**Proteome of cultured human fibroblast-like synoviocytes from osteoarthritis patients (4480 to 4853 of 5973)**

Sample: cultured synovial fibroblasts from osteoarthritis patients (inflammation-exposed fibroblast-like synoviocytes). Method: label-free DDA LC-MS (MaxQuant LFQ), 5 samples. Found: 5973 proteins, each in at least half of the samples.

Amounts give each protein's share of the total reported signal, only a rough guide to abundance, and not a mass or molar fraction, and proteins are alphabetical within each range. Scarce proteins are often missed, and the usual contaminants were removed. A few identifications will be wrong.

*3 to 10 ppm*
- Acetoacetyl-CoA synthetase (AACS) [Q86V21]
- Protein AATF (AATF) [Q9NY61]
- ATP-binding cassette sub-family C member 3 (ABCC3) [O15438]
- Acyl-coenzyme A thioesterase 8 (ACOT8) [O14734]
- Acylphosphatase-2 (ACYP2) [P14621]
- Activity-dependent neuroprotector homeobox protein (ADNP) [Q9H2P0]
- ADP-ribosylhydrolase ARH1 (ADPRH) [P54922]
- Afadin (AFDN) [P55196]
- Protein argonaute-3 (AGO3) [Q9H9G7]
- A-kinase anchor protein 10, mitochondrial (AKAP10) [O43572]
- RAC-gamma serine/threonine-protein kinase (AKT3) [Q9Y243]
- Succinate-semialdehyde dehydrogenase, mitochondrial (ALDH5A1) [P51649]
- Dolichyl pyrophosphate Glc1Man9GlcNAc2 alpha-1,3-glucosyltransferase (ALG8) [Q9BVK2]
- Amphiphysin (AMPH) [P49418]
- Ankyrin-1 (ANK1) [P16157]
- Ankyrin repeat and IBR domain-containing protein 1 (ANKIB1) [Q9P2G1]
- Serine/threonine-protein phosphatase 6 regulatory ankyrin repeat subunit B (ANKRD44) [Q8N8A2]
- AP-1 complex subunit sigma-2 (AP1S2) [P56377]
- Apoptotic protease-activating factor 1 (APAF1) [O14727]
- Amyloid beta precursor protein binding family B member 1 (APBB1) [O00213]
- Aquaporin-1 (AQP1) [P29972]
- Rho guanine nucleotide exchange factor 10-like protein (ARHGEF10L) [Q9HCE6]
- Rho guanine nucleotide exchange factor 5 (ARHGEF5) [Q12774]
- Splicing regulator ARVCF (ARVCF) [O00192]
- Ataxin-3 (ATXN3) [P54252]
- Late secretory pathway protein AVL9 homolog (AVL9) [Q8NBF6]
- BAG family molecular chaperone regulator 4 (BAG4) [O95429]
- BBSome complex member BBS5 (BBS5) [Q8N3I7]
- BBSome complex member BBS7 (BBS7) [Q8IWZ6]
- Breast cancer anti-estrogen resistance protein 1 (BCAR1) [P56945]
- BET1 homolog (BET1) [O15155]
- Protein bicaudal D homolog 1 (BICD1) [Q96G01]
- TATA-binding protein-associated factor 172 (BTAF1) [O14981]
- Butyrophilin subfamily 2 member A1 (BTN2A1) [Q7KYR7]
- BUD13 homolog (BUD13) [Q9BRD0]
- Uncharacterized protein C1orf50 (C1orf50) [Q9BV19]
- Uncharacterized protein C6orf47 (C6orf47) [O95873]
- Splicing factor C9orf78 (C9orf78) [Q9NZ63]
- Carbonic anhydrase 13 (CA13) [Q8N1Q1]
- Calcium-binding and coiled-coil domain-containing protein 1 (CALCOCO1) [Q9P1Z2]
- Guided entry of tail-anchored proteins factor CAMLG (CAMLG) [P49069]
- Calpain-7 (CAPN7) [Q9Y6W3]
- Cytosolic arginine sensor for mTORC1 subunit 2 (CASTOR2) [A6NHX0]
- Lymphocyte function-associated antigen 3 (CD58) [P19256]
- Ubiquitin-conjugating enzyme E2 R1 (CDC34) [P49427]
- Hsp90 co-chaperone Cdc37-like 1 (CDC37L1) [Q7L3B6]
- Cdc42 effector protein 5 (CDC42EP5) [Q6NZY7]
- Centrosomal protein of 164 kDa (CEP164) [Q9UPV0]
- Chromosome alignment-maintaining phosphoprotein 1 (CHAMP1) [Q96JM3]
- Coiled-coil-helix-coiled-coil-helix domain-containing protein 5 (CHCHD5) [Q9BSY4]
- Charged multivesicular body protein 7 (CHMP7) [Q8WUX9]
- Chromatin accessibility complex protein 1 (CHRAC1) [Q9NRG0]
- H(+)/Cl(-) exchange transporter 3 (CLCN3) [P51790]
- Battenin (CLN3) [Q13286]
- CCR4-NOT transcription complex subunit 7 (CNOT7) [Q9UIV1]
- Collagen alpha-1(XV) chain (COL15A1) [P39059]
- Collagen alpha-1(VII) chain (COL7A1) [Q02388]
- Atypical kinase COQ8B, mitochondrial (COQ8B) [Q96D53]
- Cleavage and polyadenylation specificity factor subunit 3 (CPSF3) [Q9UKF6]
- Cleavage and polyadenylation specificity factor subunit 4 (CPSF4) [O95639]
- CREB-binding protein (CREBBP) [Q92793]
- CREB-regulated transcription coactivator 2 (CRTC2) [Q53ET0]
- Gamma-crystallin S (CRYGS) [P22914]
- Casein kinase I isoform delta (CSNK1D) [P48730]
- Casein kinase I isoform gamma-2 (CSNK1G2) [P78368]
- Cathepsin S (CTSS) [P25774]
- Disheveled-associated activator of morphogenesis 2 (DAAM2) [Q86T65]
- Dephospho-CoA kinase domain-containing protein (DCAKD) [Q8WVC6]
- dCTP pyrophosphatase 1 (DCTPP1) [Q9H773]
- DCN1-like protein 5 (DCUN1D5) [Q9BTE7]
- ATP-dependent RNA helicase DDX19B (DDX19B) [Q9UMR2]
- Probable ATP-dependent RNA helicase DDX41 (DDX41) [Q9UJV9]
- Probable ATP-dependent RNA helicase DDX47 (DDX47) [Q9H0S4]
- Sphingolipid delta(4)-desaturase DES1 (DEGS1) [O15121]
- Diacylglycerol kinase theta (DGKQ) [P52824]
- Polyprenol dehydrogenase (DHRSX) [Q8N5I4]
- 2-oxoadipate dehydrogenase complex component E1 (DHTKD1) [Q96HY7]
- Probable ATP-dependent RNA helicase DHX37 (DHX37) [Q8IY37]
- Divergent protein kinase domain 1A (DIPK1A) [Q5T7M9]
- Divergent protein kinase domain 2A (DIPK2A) [Q8NDZ4]
- Disks large homolog 5 (DLG5) [Q8TDM6]
- Dihydropyrimidinase-related protein 4 (DPYSL4) [O14531]
- Dystrobrevin beta (DTNB) [O60941]
- Dymeclin (DYM) [Q7RTS9]
- Transcription factor COE1 (EBF1/EBF2) [Q9UH73]
- Evolutionarily conserved signaling intermediate in Toll pathway, mitochondrial (ECSIT) [Q9BQ95]
- Peroxisomal bifunctional enzyme (EHHADH) [Q08426]
- Probable RNA-binding protein EIF1AD (EIF1AD) [Q8N9N8]
- Elongin-A (ELOA) [Q14241]
- Very long chain fatty acid elongase 5 (ELOVL5) [Q9NYP7]
- Elongator complex protein 4 (ELP4) [Q96EB1]
- ER membrane protein complex subunit 10 (EMC10) [Q5UCC4]
- ER membrane protein complex subunit 6 (EMC6) [Q9BV81]
- Endonuclease G, mitochondrial (ENDOG) [Q14249]
- EGF domain-specific O-linked N-acetylglucosamine transferase (EOGT) [Q5NDL2]
- Ephrin type-B receptor 4 (EPHB4) [P54760]
- General transcription and DNA repair factor IIH helicase subunit XPD (ERCC2) [P18074]
- Endogenous retrovirus group K3 member 1 (ERVK3-1) [B3KNS4]
- Exosome complex component 10 (EXOSC10) [Q01780]
- Exosome complex component RRP40 (EXOSC3) [Q9NQT5]
- Exosome complex component RRP41 (EXOSC4) [Q9NPD3]
- Exosome complex component RRP42 (EXOSC7) [Q15024]
- Exosome complex component RRP43 (EXOSC8) [Q96B26]
- Exosome complex component RRP45 (EXOSC9) [Q06265]
- Protein FAM8A1 (FAM8A1) [Q9UBU6]
- F-box/WD repeat-containing protein 2 (FBXW2) [Q9UKT8]
- F-BAR and double SH3 domains protein 1 (FCHSD1) [Q86WN1]
- F-BAR and double SH3 domains protein 2 (FCHSD2) [O94868]
- L-fucose kinase (FCSK) [Q8N0W3]
- Flap endonuclease 1 (FEN1) [P39748]
- Polyphosphoinositide phosphatase (FIG4) [Q92562]
- Peptidyl-prolyl cis-trans isomerase FKBP14 (FKBP14) [Q9NWM8]
- Formin-like protein 2 (FMNL2) [Q96PY5]
- Forkhead box protein C1 (FOXC1/FOXS1/FOXC2) [Q12948]
- FUN14 domain-containing protein 2 (FUNDC2) [Q9BWH2]
- GA-binding protein alpha chain (GABPA) [Q06546]
- Neuromodulin (GAP43) [P17677]
- Glutamyl-tRNA(Gln) amidotransferase subunit C, mitochondrial (GATC) [O43716]
- GRIP and coiled-coil domain-containing protein 1 (GCC1) [Q96CN9]
- Ganglioside-induced differentiation-associated protein 1 (GDAP1) [Q8TB36]
- FAD-linked sulfhydryl oxidase ALR (GFER) [P55789]
- ADP-ribosylation factor-binding protein GGA1 (GGA1) [Q9UJY5]
- Bifunctional UDP-N-acetylglucosamine 2-epimerase/N-acetylmannosamine kinase (GNE) [Q9Y223]
- Guanine nucleotide-binding protein G(I)/G(S)/G(O) subunit gamma-7 (GNG7) [O60262]
- RAB6-interacting golgin (GORAB) [Q5T7V8]
- GPN-loop GTPase 1 (GPN1) [Q9HCN4]
- G-protein coupled receptor 176 (GPR176) [Q14439]
- G-protein-signaling modulator 1 (GPSM1) [Q86YR5]
- G protein-coupled receptor kinase 5 (GRK5) [P34947]
- Glutathione S-transferase A4 (GSTA4) [O15217]
- Glutathione S-transferase theta-2B (GSTT2B/GSTT2) [P0CG30]
- Translation factor GUF1, mitochondrial (GUF1) [Q8N442]
- PTB domain-containing engulfment adapter protein 1 (GULP1) [Q9UBP9]
- Histone acetyltransferase type B catalytic subunit (HAT1) [O14929]
- Host cell factor 2 (HCFC2) [Q9Y5Z7]
- Histone deacetylase 4 (HDAC4) [P56524]
- E3 ubiquitin-protein ligase HECW2 (HECW2) [Q9P2P5]
- High mobility group protein HMGI-C (HMGA2) [P52926]
- Heat shock factor protein 1 (HSF1) [Q00613]
- Heat shock protein beta-2 (HSPB2) [Q16082]
- Intraflagellar transport protein 122 homolog (IFT122) [Q9HBG6]
- Intraflagellar transport protein 74 homolog (IFT74) [Q96LB3]
- Indolethylamine N-methyltransferase (INMT) [O95050]
- Transcription factor JunD (JUND) [P17535]
- Voltage-gated potassium channel subunit beta-2 (KCNAB2) [Q13303]
- Kinesin-like protein KIF1B (KIF1B) [O60333]
- KRR1 small subunit processome component homolog (KRR1) [Q13601]
- Keratin, type I cytoskeletal 19 (KRT19) [P08727]
- Lysosomal-associated transmembrane protein 4A (LAPTM4A) [Q15012]
- Protein lin-7 homolog A (LIN7A) [O14910]
- Large subunit GTPase 1 homolog (LSG1) [Q9H089]
- ADP-ribose glycohydrolase MACROD2 (MACROD2) [A1Z1Q3]
- E3 ubiquitin-protein transferase MAEA (MAEA) [Q7L5Y9]
- Melanoma-associated antigen D1 (MAGED1) [Q9Y5V3]
- Microtubule-associated protein 2 (MAP2) [P11137]
- Mitogen-activated protein kinase kinase kinase 4 (MAP3K4) [Q9Y6R4]
- N6-Methyl-AMP deaminase (MAPDA) [Q6DHV7]
- Mitogen-activated protein kinase 7 (MAPK7) [Q13164]
- Protein max (MAX) [P61244]
- Methyl-CpG-binding domain protein 3 (MBD3) [O95983]
- Calcium uniporter regulatory subunit MCUb, mitochondrial (MCUB) [Q9NWR8]
- MyoD family inhibitor domain-containing protein (MDFIC) [Q9P1T7]
- Mediator of RNA polymerase II transcription subunit 15 (MED15) [Q96RN5]
- Mediator of RNA polymerase II transcription subunit 20 (MED20) [Q9H944]
- N(6)-adenosine-methyltransferase catalytic subunit METTL3 (METTL3) [Q86U44]
- Microfibrillar-associated protein 1 (MFAP1) [P55081]
- Alpha-1,6-mannosyl-glycoprotein 2-beta-N-acetylglucosaminyltransferase (MGAT2) [Q10469]
- Uroporphyrinogen-III synthase (Mgu) [P10746]
- [F-actin]-monooxygenase MICAL3 (MICAL3) [Q7RTP6]
- Migration and invasion enhancer 1 (MIEN1) [Q9BRT3]
- Proliferation marker protein Ki-67 (MKI67) [P46013]
- Target of rapamycin complex subunit LST8 (MLST8) [Q9BVC4]
- Vacuolar fusion protein MON1 homolog B (MON1B) [Q7L1V2]
- M-phase phosphoprotein 8 (MPHOSPH8) [Q99549]
- Ras-related protein M-Ras (MRAS) [O14807]
- Large ribosomal subunit protein bL33m (MRPL33) [O75394]
- Large ribosomal subunit protein bL34m (MRPL34) [Q9BQ48]
- Large ribosomal subunit protein mL42 (MRPL42) [Q9Y6G3]
- Large ribosomal subunit protein mL52 (MRPL52) [Q86TS9]
- Large ribosomal subunit protein mL54 (MRPL54) [Q6P161]
- Small ribosomal subunit protein uS12m (MRPS12) [O15235]
- Small ribosomal subunit protein uS3m (MRPS24) [Q96EL2]
- Small ribosomal subunit protein bS1m (MRPS28) [Q9Y2Q9]
- DNA mismatch repair protein Msh2 (MSH2) [P43246]
- Microtubule cross-linking factor 1 (MTCL1) [Q9Y4B5]
- Methylenetetrahydrofolate reductase (NADPH) (MTHFR) [P42898]
- Myotubularin (MTM1) [Q13496]
- Methionine synthase reductase (MTRR) [Q9UBK8]
- Mucin-1 (MUC1) [P15941]
- Inactive N-acetylated-alpha-linked acidic dipeptidase-like protein 2 (NAALADL2) [Q58DX5]
- Glutamine-dependent NAD(+) synthetase (NADSYN1) [Q6IA69]
- H/ACA ribonucleoprotein complex non-core subunit NAF1 (NAF1) [Q96HR8]
- Probable N-acetyltransferase 14 (NAT14) [Q8WUY8]
- Nibrin (NBN) [O60934]
- Condensin complex subunit 2 (NCAPH) [Q15003]
- Nuclear cap-binding protein subunit 3 (NCBP3) [Q53F19]
- Nuclear receptor coactivator 5 (NCOA5) [Q9HCD5]
- Nucleoporin NDC1 (NDC1) [Q9BTX1]
- NEDD4 family-interacting protein 1 (NDFIP1) [Q9BT67]
- Arginine-hydroxylase NDUFAF5, mitochondrial (NDUFAF5) [Q5TEU4]
- Adaptin ear-binding coat-associated protein 1 (NECAP1) [Q8NC96]
- Nuclear factor 1 (NFIB) [A0A1B0GW37]
- NF-kappa-B inhibitor beta (NFKBIB) [Q15653]
- NF-X1-type zinc finger protein NFXL1 (NFXL1) [Q6ZNB6]
- Nuclear transcription factor Y subunit alpha (NFYA) [P23511]
- NHS-like protein 2 (NHSL2) [Q5HYW2]
- Notchless protein homolog 1 (NLE1) [Q9NVX2]
- 60S ribosomal export protein NMD3 (NMD3) [Q96D46]
- Nucleoside diphosphate kinase homolog 7 (NME7) [Q9Y5B8]
- RNA-binding protein NOB1 (NOB1) [Q9ULX3]
- Nucleolar protein 6 (NOL6) [Q9H6R4]
- Polynucleotide 5'-hydroxyl-kinase NOL9 (NOL9) [Q5SY16]
- Nuclear receptor-binding protein 2 (NRBP2) [Q9NSY0]
- 7-methylguanosine phosphate-specific 5'-nucleotidase (NT5C3B) [Q969T7]
- Neurotrimin (NTM) [Q9P121]
- Metalloendopeptidase OMA1, mitochondrial (OMA1) [Q96E52]
- ORM1-like protein 2 (ORMDL2) [Q53FV1]
- Oxysterol-binding protein-related protein 11 (OSBPL11) [Q9BXB4]
- OTU domain-containing protein 7B (OTUD7B) [Q6GQQ9]
- 3-oxoacyl-[acyl-carrier-protein] synthase, mitochondrial (OXSM) [Q9NWU1]
- Serine/threonine-protein kinase PAK 4 (PAK4) [O96013]
- Palmdelphin (PALMD) [Q9NP74]
- Protein-L-isoaspartate O-methyltransferase domain-containing protein 1 (PCMTD1) [Q96MG8]
- Pericentrin (PCNT) [O95613]
- Chronophin (PDXP) [Q96GD0]
- PDZ domain-containing protein 8 (PDZD8) [Q8NEN9]
- Geranylgeranyl transferase type-1 subunit beta (PGGT1B) [P53609]
- Polyhomeotic-like protein 2 (PHC2) [Q8IXK0]
- PHD finger protein 6 (PHF6) [Q8IWS0]
- Phosphorylase b kinase regulatory subunit alpha, skeletal muscle isoform (PHKA1) [P46020]
- Phosphorylase b kinase gamma catalytic chain, liver/testis isoform (PHKG2) [P15735]
- PTB-containing, cubilin and LRP1-interacting protein (PID1) [Q7Z2X4]
- Phosphatidylinositol 4,5-bisphosphate 3-kinase catalytic subunit beta isoform (PIK3CB) [P42338]
- Type 1 phosphatidylinositol 4,5-bisphosphate 4-phosphatase (PIP4P1) [Q86T03]
- 1-phosphatidylinositol 4,5-bisphosphate phosphodiesterase beta-1 (PLCB1) [Q9NQ66]
- Pleckstrin homology domain-containing family M member 2 (PLEKHM2) [Q8IWE5]
- Plasminogen receptor (KT) (PLGRKT) [Q9HBL7]
- RNA-binding protein PNO1 (PNO1) [Q9NRX1]
- Patatin-like phospholipase domain-containing protein 2 (PNPLA2) [Q96AD5]
- DNA-directed RNA polymerase I subunit RPA1 (POLR1A) [O95602]
- DNA-directed RNA polymerase II subunit RPB9 (POLR2I) [P36954]
- Proteasome maturation protein (POMP) [Q9Y244]
- Protein phosphatase 1 regulatory subunit 3C (PPP1R3C) [Q9UQK1]
- Serine/threonine-protein phosphatase 4 regulatory subunit 3B (PPP4R3B) [Q5MIZ7]
- Polyglutamine-binding protein 1 (PQBP1) [O60828]
- Protein kinase C iota type (PRKCI) [P41743]
- Protein arginine N-methyltransferase 9 (PRMT9) [Q6P2P2]
- Pre-mRNA-splicing factor 38A (PRPF38A) [Q8NAV1]
- Ribose-phosphate pyrophosphokinase 2 (PRPS2) [P11908]
- Protein PRRC2B (PRRC2B) [Q5JSZ5]
- Presenilin-2 (PSEN2/PSEN1) [P49810]
- Receptor-type tyrosine-protein phosphatase F (PTPRF) [P10586]
- Receptor-type tyrosine-protein phosphatase kappa (PTPRK) [Q15262]
- Ras-related protein Rab-27A (RAB27A) [P51159]
- Guanine nucleotide exchange factor for Rab-3A (RAB3IL1) [Q8TBN0]
- Ral GTPase-activating protein subunit alpha-1 (RALGAPA1) [Q6GYQ0]
- Ral GTPase-activating protein subunit beta (RALGAPB) [Q86X10]
- RNA guanine-N7 methyltransferase activating subunit (RAMAC/RAMACL) [Q9BTL3]
- Probable arginine--tRNA ligase, mitochondrial (RARS2) [Q5T160]
- E3 ubiquitin-protein ligase RBBP6 (RBBP6) [Q7Z6E9]
- Putative RNA-binding protein 15B (RBM15B) [Q8NDT2]
- Replication factor C subunit 2 (RFC2) [P35250]
- Replication factor C subunit 3 (RFC3) [P40938]
- Replication factor C subunit 5 (RFC5) [P40937]
- Ras and Rab interactor 3 (RIN3) [Q8TB24]
- Required for meiotic nuclear division protein 1 homolog (RMND1) [Q9NWS8]
- 2-5A-dependent ribonuclease (RNASEL) [Q05823]
- E3 ubiquitin-protein ligase RNF126 (RNF126) [Q9BV68]
- E3 ubiquitin-protein ligase BRE1B (RNF40) [O75150]
- Ribonuclease P protein subunit p30 (RPP30) [P78346]
- Ribosomal RNA processing protein 1 homolog A (RRP1) [P56182]
- RNA polymerase-associated protein RTF1 homolog (RTF1) [Q92541]
- Runt-related transcription factor 1 (RUNX1) [Q01196]
- RUS family member 1 (RUSF1) [Q96GQ5]
- Protein S100-B (S100B) [P04271]
- Protein SCAF11 (SCAF11) [Q99590]
- Protein SCAI (SCAI) [Q8N9R8]
- Scavenger receptor class A member 5 (SCARA5) [Q6ZMJ2]
- SEC14-like protein 2 (SEC14L2) [O76054]
- Vesicle-trafficking protein SEC22a (SEC22A) [Q96IW7]
- Selenide, water dikinase 2 (SEPHS2) [Q99611]
- Serine incorporator 3 (SERINC3) [Q13530]
- Sphingosine-1-phosphate phosphatase 1 (SGPP1) [Q9BX95]
- Serine hydroxymethyltransferase, cytosolic (SHMT1) [P34896]
- NAD-dependent protein deacetylase sirtuin-3, mitochondrial (SIRT3) [Q9NTG7]
- NAD-dependent protein deacylase sirtuin-5, mitochondrial (SIRT5) [Q9NXA8]
- Neutral amino acid transporter A (SLC1A4) [P43007]
- Proton-coupled zinc antiporter SLC30A9, mitochondrial (SLC30A9) [Q6PML9]
- Solute carrier family 35 member E1 (SLC35E1) [Q96K37]
- Mothers against decapentaplegic homolog 5 (SMAD5) [Q99717]
- Small acidic protein (SMAP) [O00193]
- Essential MCU regulator, mitochondrial (SMDT1) [Q9H4I9]
- Nonsense-mediated mRNA decay factor SMG8 (SMG8) [Q8ND04]
- Smoothelin (SMTN) [P53814]
- E3 ubiquitin-protein ligase SMURF2 (SMURF2) [Q9HAU4]
- Sorbin and SH3 domain-containing protein 1 (SORBS1) [Q9BX66]
- Ankyrin repeat domain-containing protein SOWAHC (SOWAHC) [Q53LP3]
- Spindlin-1 (SPIN1) [Q9Y657]
- Squalene monooxygenase (SQLE) [Q14534]
- S1 RNA-binding domain-containing protein 1 (SRBD1) [Q8N5C6]
- STARD3 N-terminal-like protein (STARD3NL) [O95772]
- Starch-binding domain-containing protein 1 (STBD1) [O95210]
- STEAP1 protein (STEAP1) [Q9UHE8]
- Metalloreductase STEAP3 (STEAP3) [Q658P3]
- Serine/threonine-protein kinase 26 (STK26) [Q9P289]
- Stonin-1 (STON1) [Q9Y6Q2]
- Spermatid perinuclear RNA-binding protein (STRBP) [Q96SI9]
- Suppressor of fused homolog (SUFU) [Q9UMX1]
- SURP and G-patch domain-containing protein 1 (SUGP1) [Q8IWZ8]
- Extracellular sulfatase Sulf-1 (SULF1) [Q8IWU6]
- Sulfotransferase 1A4 (SULT1A4/SULT1A3) [P0DMN0]
- Synaptogyrin-1 (SYNGR1) [O43759]
- Synergin gamma (SYNRG) [Q9UMZ2]
- KICSTOR complex protein SZT2 (SZT2) [Q5T011]
- TGF-beta-activated kinase 1 and MAP3K7-binding protein 2 (TAB2) [Q9NYJ8]
- Transcription initiation factor TFIID subunit 7 (TAF7) [Q15545]
- Transport and Golgi organization protein 2 homolog (TANGO2) [Q6ICL3]
- Protein TASOR 2 (TASOR2) [Q5VWN6]
- TBC1 domain family member 20 (TBC1D20) [Q96BZ9]
- Dimethyladenosine transferase 2, mitochondrial (TFB2M) [Q9H5Q4]
- Alpha-globin transcription factor CP2 (TFCP2) [Q12800]
- Tuftelin-interacting protein 11 (TFIP11) [Q9UBB9]
- Transforming growth factor beta-2 proprotein (TGFB2) [P61812]
- tRNA (32-2'-O)-methyltransferase regulator THADA (THADA) [Q6YHU6]
- THO complex subunit 3 (THOC3) [Q96J01]
- THO complex subunit 6 (THOC6) [Q86W42]
- Mitochondrial import inner membrane translocase subunit Tim8 B (TIMM8B) [Q9Y5J9]
- Complex I assembly factor TIMMDC1, mitochondrial (TIMMDC1) [Q9NPL8]
- Transmembrane protein 115 (TMEM115) [Q12893]
- Transmembrane protein 179B (TMEM179B) [Q7Z7N9]
- Transmembrane and ubiquitin-like domain-containing protein 2 (TMUB2) [Q71RG4]
- Tumor necrosis factor receptor superfamily member 10B (TNFRSF10B) [O14763]
- EKC/KEOPS complex subunit TPRKB (TPRKB) [Q9Y3C4]
- Targeting protein for Xklp2 (TPX2) [Q9ULW0]
- Trafficking protein particle complex subunit 10 (TRAPPC10) [P48553]
- Trafficking protein particle complex subunit 2-like protein (TRAPPC2L) [Q9UL33]
- Trafficking protein particle complex subunit 5 (TRAPPC5) [Q8IUR0]
- Three-prime repair exonuclease 1 (TREX1) [Q9NSU2]
- Telomerase RNA component interacting RNase (TRIR) [Q9BQ61]
- tRNA (guanine(10)-N(2))-methyltransferase TRMT11 (TRMT11) [Q7Z4G4]
- Pseudouridylate synthase TRUB1 (TRUB1) [Q8WWH5]
- Tetraspanin-31 (TSPAN31) [Q12999]
- Tetraspanin-9 (TSPAN9) [O75954]
- Pre-rRNA-processing protein TSR1 homolog (TSR1) [Q2NL82]
- U5 small nuclear ribonucleoprotein TSSC4 (TSSC4) [Q9Y5U2]
- Tetratricopeptide repeat protein 8 (TTC8) [Q8TAM2]
- Gamma-tubulin complex component 6 (TUBGCP6) [Q96RT7]
- Thioredoxin-interacting protein (TXNIP) [Q9H3M7]
- Ubiquitin-conjugating enzyme E2 variant 3 (UEVLD) [Q8IX04]
- Ubiquitin carboxyl-terminal hydrolase 19 (USP19) [O94966]
- U3 small nucleolar RNA-associated protein 4 homolog (UTP4) [Q969X6]
- Versican core protein (VCAN) [P13611]
- WASH complex subunit 2A (WASHC2A) [Q641Q2]
- WD repeat-containing protein 47 (WDR47) [O94967]
- WD repeat-containing protein 48 (WDR48) [Q8TAF3]
- GATOR2 complex protein WDR59 (WDR59) [Q6PJI9]
- WAS/WASL-interacting protein family member 2 (WIPF2) [Q8TF74]
- ATPase WRNIP1 (WRNIP1) [Q96S55]
- DNA repair protein XRCC1 (XRCC1) [P18887]
- Xyloside xylosyltransferase 1 (XXYLT1) [Q8NBI6]
- Xylulose kinase (XYLB) [O75191]
- Protein YIF1B (YIF1B) [Q5BJH7]
- Protein archease (ZBTB8OS) [Q8IWT0]
- Zinc finger CCCH domain-containing protein 11A (ZC3H11A) [O75152]
- Palmitoyltransferase ZDHHC20 (ZDHHC20) [Q5W0Z9]
- Palmitoyltransferase ZDHHC3 (ZDHHC3) [Q9NYG2]
- Zinc finger E-box-binding homeobox 2 (ZEB2) [O60315]
- Protein zer-1 homolog (ZER1) [Q7Z7L7]
- AN1-type zinc finger protein 2B (ZFAND2B) [Q8WV99]
- Zinc finger protein with KRAB and SCAN domains 1 (ZKSCAN1) [P17029]
- Zinc finger protein 512B (ZNF512B) [Q96KM6]
- Zinc finger protein 638 (ZNF638) [Q14966]
- NFX1-type zinc finger-containing protein 1 (ZNFX1) [Q9P2E3]
- Zinc finger and SCAN domain-containing protein 18 (ZSCAN18) [Q8TBC5]